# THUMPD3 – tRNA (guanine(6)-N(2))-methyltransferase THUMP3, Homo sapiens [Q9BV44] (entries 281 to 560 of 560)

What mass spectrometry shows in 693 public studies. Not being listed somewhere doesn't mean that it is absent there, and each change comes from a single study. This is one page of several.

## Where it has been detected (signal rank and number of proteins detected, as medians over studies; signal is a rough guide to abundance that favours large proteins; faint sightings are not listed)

hESC-derived organoids	#3400 of 7200 (1 study)
endometrium	#2500 of 4000 (1 study)
lentoid bodies	#3700 of 8700 (1 study)
EOL-1 cells	#3000 of 5900 (1 study)
OVCAR-8 cells	#3200 of 6300 (2 studies, 3000 to 3400)
293T cells	#2900 of 5400 (2 studies, 2100 to 3700)
HLE-B3 cells	#2700 of 4600 (1 study)
RD cells	#3500 of 7700 (2 studies, 3100 to 3900)
RPTEC/TERT1 cells	#2500 of 4000 (1 study)
NBL-S cells	#2500 of 3900 (1 study)
microglia	#3400 of 7200 (1 study)
ARPE-19 cells	#3200 of 6600 (2 studies, 2500 to 4000)
Kasumi-1 cells	#2700 of 4500 (3 studies, 2400 to 3700)
MDA-MB-415 cells	#2600 of 4000 (1 study)
HFF-1 cells	#3400 of 7200 (2 studies, 3200 to 3600)
JeKo-1 cells	#3000 of 5500 (1 study)
OVCAR-3 cells	#3800 of 8700 (2 studies, 2600 to 5000)
MD55A3 cells	#3500 of 7700 (1 study)
pleura	#3000 of 5500 (1 study)
A1847 cells	#2700 of 4400 (1 study)
N/TERT keratinocytes	#2800 of 4700 (1 study)
SET-2 cells	#3200 of 5900 (1 study)
trophoblast stem cells	#3000 of 5200 (2 studies, 2900 to 3000)
glioblastoma cells	#3500 of 7200 (3 studies, 1800 to 4000)
placenta barrier model	#3400 of 7000 (1 study)
induced neurons	#3800 of 8700 (2 studies, 3600 to 4000)
acute myeloid leukemia cells	#2700 of 4300 (1 study)
SEM cells	#3700 of 8100 (1 study)
iPSC-derived cardiomyocytes	#3300 of 6500 (3 studies, 2900 to 3600)
differentiated neural progenitor cells	#3200 of 5900 (1 study)
breast tumor	#3200 of 5800 (2 studies, 2700 to 3600)
TEX cells	#3400 of 6800 (1 study)
tumor pericytes	#3100 of 5600 (1 study)
gastric cancer cell lines	#3600 of 7500 (1 study)
NCI-H292 cells	#3200 of 6000 (1 study)
colorectal tumor	#4200 of 10000 (1 study)
THP-1 macrophages	#3000 of 5200 (4 studies, 2500 to 3200)
CCRF-CEM cells	#2500 of 3600 (1 study)
HEK293T cells (Homo sapiens with Severe acute respiratory syndrome coronavirus 2)	#3000 of 5200 (1 study)
iPSC-derived cardiomyocyte differentiation culture	#2800 of 4400 (1 study)
lung adenocarcinoma cells	#3500 of 7100 (2 studies, 1600 to 5500)
Huh7 xenograft tumor (Homo sapiens with Mus musculus)	#2800 of 4400 (1 study)
AsPC-1 cells	#3100 of 5300 (2 studies, 2700 to 3500)
KG-1a cells	#3300 of 6000 (1 study)
DU145 cells	#3300 of 6200 (2 studies, 3200 to 3500)
K029A cells	#3400 of 6600 (1 study)
HUVEC	#3800 of 7900 (2 studies, 3400 to 4100)
MIA PaCa-2 cells	#3300 of 6100 (7 studies, 2800 to 3900)
ChiPS4 cells	#2600 of 3900 (1 study)
KCNR cells	#4000 of 8700 (1 study)
293T cells (Homo sapiens with Severe acute respiratory syndrome coronavirus 2)	#3700 of 7600 (1 study)
adrenal gland	#3400 of 6300 (1 study)
HPNE cells	#3000 of 4900 (1 study)
RPE1 cells	#3100 of 5100 (2 studies, 3000 to 3100)
HFFF2 cells	#3500 of 6700 (1 study)
iPSC-derived astrocytes	#3600 of 6900 (3 studies, 2100 to 4600)
MRC-5 cells (Homo sapiens with Simian adenovirus Y25 with Severe acute respiratory syndrome coronavirus 2)	#3300 of 5900 (1 study)
HepG2 cells	#3800 of 7700 (13 studies, middle half 3200 to 4200)
nasal epithelium ALI culture	#2800 of 4300 (1 study)
MDA-MB-468 cells	#3600 of 6700 (3 studies, 1500 to 3800)
choroid plexus organoids	#3500 of 6300 (1 study)
HMy2.C1R cells	#3800 of 7700 (1 study)
KBM-7 cells	#3800 of 7500 (1 study)
patient-derived tumoroids	#3600 of 6600 (1 study)
MRC-5 cells	#3400 of 5900 (1 study)
HEK293A cells	#2900 of 4400 (1 study)
HPAF-II cells	#3100 of 4900 (1 study)
colon	#3300 of 5600 (2 studies, 2900 to 3800)
fibroblasts	#3700 of 7000 (4 studies, 2800 to 4900)
nasal epithelium ALI culture (Homo sapiens with Severe acute respiratory syndrome coronavirus 2)	#2900 of 4300 (1 study)
A-498 cells	#3900 of 7400 (1 study)
kidney tubules	#3200 of 5000 (1 study)
Calu-3 cells (Homo sapiens with Severe acute respiratory syndrome coronavirus 2)	#3900 of 7400 (3 studies, 3100 to 4200)
kidney cortex	#3500 of 6200 (1 study)
double-positive cells	#3400 of 5800 (1 study)
jejunal enteroids	#3700 of 6700 (1 study)
iPSC-derived myoblasts	#3400 of 5700 (1 study)
iPSC-derived cardioids	#3100 of 4600 (1 study)
cerebral organoids	#3500 of 6100 (5 studies, 2900 to 5000)
organotypic epidermis	#3700 of 6700 (1 study)
HK-2 cells (Homo sapiens with Severe acute respiratory syndrome coronavirus 2)	#3000 of 4300 (1 study)
SW1990 cells	#3800 of 7000 (1 study)
umbilical vein endothelial cells	#3700 of 6500 (1 study)
HMC3 cells	#4100 of 8200 (1 study)
SCC13 cells	#3000 of 4400 (1 study)
liver sinusoidal endothelial cells	#3800 of 6800 (1 study)
CD34+ hematopoietic stem/progenitor cells	#3900 of 7000 (1 study)
pancreatic islets	#3900 of 6900 (1 study)
LP-1 cells	#4200 of 8100 (1 study)
HCT-15 cells	#3600 of 5900 (2 studies, 2700 to 4400)
H4 cells	#3300 of 5100 (1 study)
breast	#3600 of 5900 (1 study)
exocrine pancreas	#3900 of 6700 (1 study)
brain organoids (Homo sapiens with Oropouche virus)	#3400 of 5200 (1 study)
EGI-1 cells	#3600 of 5800 (1 study)
hepatic stellate cells	#3800 of 6400 (1 study)
fibroblasts (Homo sapiens with human cytomegalovirus)	#3900 of 6600 (1 study)
anterior lens capsule	#3500 of 5500 (1 study)
mobilized peripheral blood CD34+ cells	#4400 of 8300 (1 study)
VL-17A cells	#3700 of 6100 (1 study)
AC16 cells	#3800 of 6500 (2 studies, 3500 to 4200)
AGS cells	#3500 of 5300 (3 studies, 3100 to 3600)
KG-1 cells	#3700 of 6000 (1 study)
bone marrow plasma cells	#3700 of 5900 (1 study)
head and neck squamous cell carcinoma tumor	#4600 of 9200 (1 study)
cholangiocytes	#4200 of 7500 (1 study)
liver	#3800 of 6000 (3 studies, 890 to 4700)
LS174T cells	#3800 of 6000 (1 study)
blood neutrophils	#3400 of 5000 (1 study)
enteroids	#3900 of 6300 (1 study)
tumor	#3800 of 6200 (1 study)
low-grade serous ovarian carcinoma cell lines	#3600 of 5500 (1 study)
EBC-1 cells	#4100 of 7100 (1 study)
vertebra bone marrow	#3600 of 5400 (1 study)
skin tumor	#4000 of 6500 (1 study)
liver spheroids	#3800 of 5900 (1 study)
dermal fibroblasts	#3900 of 6100 (4 studies, 3300 to 4000)
neurons	#3700 of 5800 (1 study)
KM12 cells	#4100 of 6700 (1 study)
DAOY cells	#3800 of 5900 (2 studies, 2900 to 4800)
telencephalic organoids	#3800 of 5900 (1 study)
esophagus	#3800 of 5900 (2 studies, 3700 to 4000)
bronchial epithelial cells	#3700 of 5500 (1 study)
leukemic stem/progenitor cells	#4400 of 7800 (1 study)
Calu-3 cells	#4400 of 7400 (2 studies, 3900 to 4800)
ME-1 cells	#3800 of 5800 (1 study)
iPSC-derived neuronal cells	#4400 of 7600 (1 study)
HFFF-TERT fibroblasts (Homo sapiens with Human betaherpesvirus 5)	#4200 of 7000 (2 studies, 4200 to 4300)
bronchial epithelial cells (Homo sapiens with Severe acute respiratory syndrome-related coronavirus)	#3700 of 5400 (1 study)
midbrain organoids	#4100 of 6300 (1 study)
metastatic pancreatic ductal adenocarcinoma tumor	#4300 of 7000 (1 study)
iPSC-derived endothelial cells	#4200 of 6700 (1 study)
skin	#3800 of 5400 (1 study)
cultured breast cell line	#4300 of 6900 (1 study)
TT cells	#4600 of 8100 (1 study)
pelvis bone marrow	#3800 of 5500 (1 study)
ovarian tumor	#4400 of 7300 (3 studies, 4300 to 4500)
transplanted colon organoids	#4300 of 6700 (1 study)
pericytes (Homo sapiens with Severe acute respiratory syndrome coronavirus 2)	#4200 of 6500 (1 study)
pericytes	#4200 of 6500 (1 study)
brain	#4200 of 6300 (1 study)
pericytes (Homo sapiens with Human immunodeficiency virus 1 with Severe acute respiratory syndrome coronavirus 2)	#4300 of 6500 (1 study)
cardiac organoids	#4300 of 6600 (1 study)
COR-L24 cells	#4900 of 8500 (1 study)
pancreatic neuroendocrine neoplasm	#4500 of 7000 (1 study)
colon goblet cells	#4500 of 6800 (1 study)
kidney tubulointerstitium	#4500 of 6800 (1 study)
iPSC-derived midbrain dopaminergic neurons	#4600 of 6800 (2 studies, 4200 to 4900)
lung endothelial cells	#5200 of 8500 (1 study)
colon organoids	#4700 of 6800 (1 study)
prostate cancer organoids	#4700 of 7100 (1 study)
MEG-01 cells	#4900 of 7400 (1 study)
aortic endothelial cells	#5400 of 8600 (1 study)
prefrontal cortex	#5400 of 8500 (1 study)
kidney endothelial cells	#5500 of 8500 (1 study)
liver endothelial cells	#5500 of 8400 (1 study)
brain endothelial cells	#5600 of 8500 (1 study)
SU.86.86 cells	#5500 of 7900 (1 study)
endothelial colony forming cells	#5700 of 8300 (1 study)
blood outgrowth endothelial cells	#5800 of 8300 (1 study)

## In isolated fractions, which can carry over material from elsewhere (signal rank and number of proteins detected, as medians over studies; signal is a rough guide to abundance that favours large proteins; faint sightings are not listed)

Huh7 cells, cytoplasm	#690 of 5700 (1 study)
IMR-90 cells, insoluble fraction	#1400 of 7300 (1 study)
K562 cells, NP-40-soluble fraction	#1200 of 5400 (1 study)
fibroblasts, cytosol	#1300 of 6100 (1 study)
fibroblasts, cytosol (Homo sapiens with Murine respirovirus)	#1300 of 5900 (1 study)

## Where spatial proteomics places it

cytosol	U2OS cells, NCI-H1568 cells, Flp-In 293 cells, SGBS adipocytes, A549 cells

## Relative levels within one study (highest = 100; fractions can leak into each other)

Mono-Mac-6 cells 100, MM6 cells 91, THP-1 cells 85, MV4-11 cells 83, down to UT-7 cells 19
Jurkat cells 100, HEK293T cells 73, SK-N-AS cells 42, CAL-33 cells 28
Hep3B cells 100, HuH-6 cells 83, SNU-182 cells 79, HuH-1 cells 73, down to HepG2 cells 29
K562 cells 100, NCI-H1975 cells 81, Jurkat cells 70, MCF7 cells 61, down to A431 cells 42
HPAC cells 100, Panc 10.05 cells 82, PANC-1 cells 76, AsPC-1 cells 63, down to SW1990 cells 47
Hep3B cells 100, Huh-6 cells 83, SNU-182 cells 78, HuH-1 cells 74, down to HepG2 cells 29
NCI-H1975 cells culture medium 100, NCI-H1437 cells culture medium 54, NCI-H23 cells culture medium 49
JHOC-5 cells 100, A2780 cells 52, SK-OV-3 cells 50, IGROV1 cells 46, down to KURAMOCHI cells 27
fractions of neural stem cells: cytosol 100, whole 77, nucleus 26
BT-549 cells 100, MDA-MB-231 cells 44, MCF10A cells 5

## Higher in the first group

22Rv1 prostate cancer cells vs benign RWPE-1 cells, both in MEM, in human 22Rv1 prostate cancer cells vs human RWPE-1 benign prostate epithelial cells: 3.8x (n=3)
PTGES3 CRISPRi knockdown vs control sgRNA, in human 22Rv1 prostate cancer cells expressing CRISPRi: 3x (n=3)
EBV infection (4 days) vs uninfected, in primary B cells isolated from human peripheral blood and cultured: 1.6x (n=3)
triple-negative breast tumor vs matched adjacent non-tumor tissue, in surgically resected breast tissue from patients with triple-negative breast cancer: 1.9x (n=9)
BT-549 triple-negative breast cancer cells vs non-tumorigenic MCF-10A cells, in human BT-549 breast cancer cells vs human MCF-10A breast epithelial cells: 19x (n=9)
SARS-CoV-2 infection (24 h) vs mock, in human Calu-3 cells: 1.6x (n=3)
MG132 vs DMSO in cysteine-free medium, in human HEK293T cells: 1.6x (n=4)
iPSC 201B7 vs parental dermal fibroblasts, in human induced pluripotent stem cells 201B7 vs human dermal fibroblasts HDF1388 in culture: 2.2x (n=3)
chronic BRAF-inhibitor resistant vs parental, both DMSO-treated, in human K029A melanoma cells: 1.7x (n=3)
hepatocellular carcinoma tumor vs adjacent non-tumor tissue, in liver tissue from patients with hepatocellular carcinoma: 2.3x (n=124)
LNCaP prostate cancer cells vs benign RWPE-1 cells, both in MEM, in human LNCaP prostate cancer cells vs human RWPE-1 benign prostate epithelial cells: 2.2x (n=3)
long-term estrogen-deprived (LTED) vs parental, both serum-starved and unstimulated, in human MCF7 breast cancer cells: 1.9x (n=3)
long-term estrogen-deprived (LTED) cells in their own estrogen-free medium vs parental cells in normal medium, in human MCF7 breast cancer cells: 1.7x (n=3)
long-term estrogen deprivation vs parental regular medium, in human MCF7 breast cancer cells: 1.9x (n=3)
MDA-MB-231 triple-negative breast cancer cells vs non-tumorigenic MCF-10A cells, in human MDA-MB-231 breast cancer cells vs human MCF-10A breast epithelial cells: 8x (n=9)
PC3 prostate cancer cells vs benign RWPE-1 cells, both in MEM, in human PC3 prostate cancer cells vs human RWPE-1 benign prostate epithelial cells: 2.2x (n=3)
fragile X syndrome vs control, in neurons differentiated from human pluripotent stem cells: 1.6x (n=4)

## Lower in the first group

gemcitabine (20 nM, 24 h) vs untreated, in human A375 melanoma cells: 1.6x (n=3)
1% O2 for 24 h then 24 h normoxia vs healthy normoxia, in choroid plexus organoids grown from a human stem cell line: 1.7x (n=9)
interferon gamma (600 ng/ml, 48 h) vs DMSO vehicle control, in colorectal cancer patient-derived organoid cells expanded in culture: 1.6x (n=3)
cortical organoids (IDMA medium) vs undifferentiated iPSCs, in 10-week cortical organoids differentiated from human induced pluripotent stem cells vs human induced pluripotent stem cells (UCLiOO017-A-1 line): 3.8x (n=3)
cortical organoids (BrainPhys medium) vs undifferentiated iPSCs, in 10-week cortical organoids differentiated from human induced pluripotent stem cells vs human induced pluripotent stem cells (UCLiOO017-A-1 line): 2.1x (n=3)
30 days of differentiation vs undifferentiated stem cells, in human neocortex-derived neuroepithelial stem cell cultures: 2.1x (n=3)
60 days of differentiation vs undifferentiated stem cells, in human neocortex-derived neuroepithelial stem cell cultures: 4.1x (n=3)
90 days of differentiation vs undifferentiated stem cells, in human neocortex-derived neuroepithelial stem cell cultures: 1.8x (n=3)
embryoid body differentiation vs undifferentiated stem cells, in embryoid bodies differentiated from human HS980 embryonic stem cells vs human HS980 embryonic stem cells: 1.3x (n=3)
orthochromatic stage vs polychromatophilic stage, in FACS-sorted erythroid cells from in vitro differentiation of human CD34+ hematopoietic stem and progenitor cells: 2.4x (n=4)
indisulam (24 h) vs DMSO, in human HCT116 cells: 1.6x (n=6)
ATP5F1B knockout vs wild type, in human HEK293 cells: 1.9x (n=3)
hypoxia (1% O2, 1 week) vs normoxia (21% O2), in human HEK293 wild-type cells: 1.6x (n=3)
MG132 (from 2 h after infection) vs no MG132, in vaccinia virus infection at 12 h, in human HFFF-TERT fibroblasts: 1.4x (n=3)
ionizing radiation-induced senescence vs proliferating cells, in human hTERT RPE-1 retinal pigment epithelial cells: 1.8x (n=4)
induced hepatocytes vs iPSCs, both control, in induced hepatocytes differentiated from human iPSCs in culture vs human induced pluripotent stem cells: 2.2x (n=5)
Ngn2-induced neurons (18 days) vs hiPSCs, in human hiPSC-derived Ngn2-induced neurons vs human hiPSCs: 4.3x (n=2)
9 days of differentiation vs undifferentiated iPSCs, in human iPSC-derived NGN2-induced glial-free excitatory neurons (igNeurons) differentiated from iPSCs: 3.5x (n=3)
day 40 neurons vs undifferentiated iPSCs, in human iPSC-derived NGN2-induced glial-free excitatory neurons (igNeurons) differentiated from iPSCs: 3.3x (n=3)
day 7 of neuronal induction vs undifferentiated iPSCs, in human iPSC-derived cells carrying doxycycline-inducible NGN2, cultured feeder-free: 2.2x (n=3)
day 14 of neuronal induction vs undifferentiated iPSCs, in human iPSC-derived cells carrying doxycycline-inducible NGN2, cultured feeder-free: 1.8x (n=3)
day 60 vs day 5 of maturation, wild type, in human iPSC-derived cardiomyocytes: 4.4x (n=3)
day 60 vs day 5 of maturation, cTnC D65A mutant, in human iPSC-derived cardiomyocytes: 2.3x (n=3)
day 17 of differentiation vs day 0, in human induced pluripotent stem cells differentiated into keratinocytes in culture: 2x (n=5)
day 7 of neuronal differentiation vs undifferentiated iPSCs, in human KOLF2.1J iPSCs differentiated into neurons in culture: 2.6x (n=5)
day 10 of neuronal differentiation vs undifferentiated iPSCs, in human KOLF2.1J iPSCs differentiated into neurons in culture: 3.1x (n=5)
day 14 of neuronal differentiation vs undifferentiated iPSCs, in human KOLF2.1J iPSCs differentiated into neurons in culture: 3.7x (n=5)
day 21 of neuronal differentiation vs undifferentiated iPSCs, in human KOLF2.1J iPSCs differentiated into neurons in culture: 3.7x (n=5)
day 28 of neuronal differentiation vs undifferentiated iPSCs, in human KOLF2.1J iPSCs differentiated into neurons in culture: 2.7x (n=5)
day 5 vs day 0 of doxycycline-induced NGN3 differentiation, in human NGN3-inducible iPSC-derived neurons (NGN3m line) differentiated in culture: 1.9x (n=3)
day 7 of differentiation vs day 0 iPSCs, in human Ff-I01 iPSCs differentiated into hepatocyte-like cells in 2D culture: 2.1x (n=3)
day 9 of differentiation vs day 0 iPSCs, in human Ff-I01 iPSCs differentiated into hepatocyte-like cells in 2D culture: 2.2x (n=3)
day 11 of differentiation vs day 0 iPSCs, in human Ff-I01 iPSCs differentiated into hepatocyte-like cells in 2D culture: 2.7x (n=3)
day 13 of differentiation vs day 0 iPSCs, in human Ff-I01 iPSCs differentiated into hepatocyte-like cells in 2D culture: 3.1x (n=3); this study has 2 more such comparisons
apical-out suspension culture vs Matrigel culture, both in differentiation medium for 6 days, in human jejunal enteroids derived from adult stem cells: 1.8x (n=4)
CTL019 CAR-T cells (3 days) vs no CAR-T cells, non-targeting control, in human JeKo-1 mantle cell lymphoma cells with CRISPR activation: 1.6x (n=3)
PMA vs untreated, in SNORD127-inactivated cells, in human K562 cells with SNORD127 gene inactivated: 1.9x (n=3)
PMA vs untreated, in SNORD98-inactivated cells, in human K562 cells with SNORD98 gene inactivated: 1.6x (n=4)
PMA vs untreated, in SNORD91A-inactivated cells, in human K562 cells with SNORD91A gene inactivated: 1.7x (n=4)
hypoxia (1% O2, 48 h) vs normoxia at day 20, in iPSC-derived kidney organoids at day 20 of differentiation: 1.6x (n=4)
day 15 of differentiation vs day 0, wild type, in human LUHMES cells differentiated towards neurons in culture: 2x (n=3)
hypoxia (1% O2) vs normoxia, in mitochondria isolated from human MCF-7 cells: 12x
palbociclib (7 days) vs DMSO, in serum-containing medium, in human MDA-MB-231 breast cancer cells: 1.4x (n=2)
palbociclib (7 days) vs DMSO, serum-free medium for the last 24 h, in human MDA-MB-231 breast cancer cells: 1.4x (n=3)
NPC1 knockout vs wild type, in human MNT-1 melanoma cells: 2.4x (n=3)
5 uM brequinar (24 h) vs DMSO, in human PaTu-8902 pancreatic cancer cells: 1.6x (n=3)
500 nM brequinar (7 days) vs DMSO, in human PaTu-8902 pancreatic cancer cells: 2.3x (n=3)
5 uM brequinar (7 days) vs DMSO, in human PaTu-8902 pancreatic cancer cells: 2.5x (n=3)
5 uM brequinar (24 h) vs DMSO, in human PaTu-8988T pancreatic cancer cells: 1.4x (n=3)
long-term zinc treatment vs untreated, in human PC-3 prostate cancer cells: 1.7x (n=3)
retinoic acid then retinoic acid plus TPA in 10% FBS for 6 days vs undifferentiated, in human SH-SY5Y neuroblastoma cells: 1.7x (n=3)
500 nM decitabine vs untreated, in human SKOV3-IP1 ovarian cancer cells: 1.7x (n=3)
Semliki Forest virus infection vs mock, in human THP-1 cells: 1.6x (n=4)
PMA-differentiated M0 macrophages vs undifferentiated THP-1 monocytes, in PMA-differentiated human THP-1 macrophages vs human THP-1 cells: 1.6x (n=3)
temozolomide for 6 days vs untreated, in human U251 glioblastoma cells under continuous temozolomide treatment: 3.4x (n=5)
temozolomide for 10 days vs untreated, in human U251 glioblastoma cells under continuous temozolomide treatment: 2.1x (n=5)

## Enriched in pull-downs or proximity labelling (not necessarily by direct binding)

StcE E447D pull-down vs unenriched lysate, in StcE E447D mucin pull-downs from human Capan-2 pancreatic cancer cell lysate vs human Capan-2 pancreatic cancer cell lysate: 50x (n=3)
One-STrEP-LGP2 pull-down vs One-STrEP-Cherry pull-down, in Strep-tag pull-downs from human HEK293 cells: quantified only in LGP2 bait (n=3)
eGFP-FAN1 pull-down vs parental cells without GFP-FAN1, in GFP-Trap pull-downs from nuclear-enriched extracts of human HEK293 Flp-In T-REx cells: quantified only in eGFP-FAN1 bait (n=4)
AMP-Rlig1 pull-down vs bead control, unstressed cells, in pull-downs with recombinant AMP-Rlig1 from lysates of human HEK293 Rlig1-knockout cells vs pull-downs with beads alone from lysates of human HEK293 Rlig1-knockout cells: 8.7x (n=3)
K57A-Rlig1 pull-down vs bead control, unstressed cells, in pull-downs with recombinant K57A-Rlig1 from lysates of human HEK293 Rlig1-knockout cells vs pull-downs with beads alone from lysates of human HEK293 Rlig1-knockout cells: 21x (n=3)
TwinStrep-AMPK alpha1 pull-down vs vector control pull-down, in Strep affinity pull-downs from human HEK293T cells: 4x (n=3)
TRMT112-BirA* pull-down vs BirA* alone, in BioID streptavidin pull-downs from human HEK293T cells: 22x (n=5)
TRMT112-BirA* pull-down vs eGFP-BirA*, in BioID streptavidin pull-downs from human HEK293T cells: 12x (n=5)
FLAG-USP19 pull-down vs FLAG-MXRA8 pull-down, in anti-FLAG pull-downs from human HEK293T cells: 2.3x (n=4)
APEX2-CCNF biotinylation with biotin-phenol vs without biotin-phenol, in streptavidin pull-downs from human SH-SY5Y cells stably expressing myc-APEX2-CCNF: 3x (n=3)

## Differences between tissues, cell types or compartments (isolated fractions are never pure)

nucleus vs cytosol, resting cells, in Homo sapiens CD4+ T cells: 4.8x lower (n=3)
membrane/organelle fraction vs cytosol, resting cells, in Homo sapiens CD4+ T cells: 3.3x lower (n=3)
foreskin fibroblasts vs H9 embryonic stem cells, in Homo sapiens: 1.3x lower (n=3)
immortalized HCMEC/D3 cells vs primary HBMVEC, in Homo sapiens: 2x higher (n=3)
HCT116 vs HCT15 cells, both with BSA vehicle, in Homo sapiens: 1.8x higher (n=6)
nuclear fraction vs cytoplasmic fraction, in Homo sapiens HEK293F cells: 3.3x lower (n=4)
microsomes vs cell lysate, in human HEK293T cells expressing cleavable epitope-tagged REEP5: 1.5x lower (n=3)
HepG2 cells vs PH5CH hepatocytes, in Homo sapiens: 1.7x lower (n=3)
HT-29 cells vs iPSCs, in Homo sapiens: 1.5x lower (n=3)
HUVECs vs iPSCs, in Homo sapiens: 4x lower (n=3)
KURAMOCHI vs NIHOVCAR3 cells, in Homo sapiens: 1.7x lower (n=6)
nucleus vs whole cell input, in human neural stem cells: 2.6x lower (n=4)
nucleus vs cytosol, in human neural stem cells: 3.5x lower (n=4)
hSYN1::dTomato+ neurons vs SOX2::EGFP+ progenitors at day 40, in Homo sapiens: 1.6x lower (n=3)
whole adipose tissue vs stromal vascular fraction, in Homo sapiens: 3.3x higher (n=7)

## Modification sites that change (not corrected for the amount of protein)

K373 acetylation (Q9BV44): HDAC3 knockout with catalytically inactive HDAC3 vs wild type, in human HAP1 cells: 1.4x lower (n=3)
K59 acetylation (Q9BV44): HDAC3 knockout with catalytically inactive HDAC3 vs wild type, in human HAP1 cells: 1.5x lower (n=3)
S215 phosphorylation (Q9BV44): hypoxia and glucose deprivation vs normoxia and glucose-replete, in human 5637 bladder cancer cells: 2.1x higher (n=3)
S215 phosphorylation (Q9BV44): cisplatin for 24 h vs untreated, V5-CT45 cells, in human OVCAR5 ovarian cancer cells: 3.7x higher (n=4)
T212 phosphorylation (Q9BV44): hypoxia and glucose deprivation vs normoxia and glucose-replete, in human 5637 bladder cancer cells: 2.1x higher (n=3)
T212 phosphorylation (Q9BV44): cisplatin for 24 h vs untreated, V5-CT45 cells, in human OVCAR5 ovarian cancer cells: quantified only in CT45 cisplatin 24h (n=4)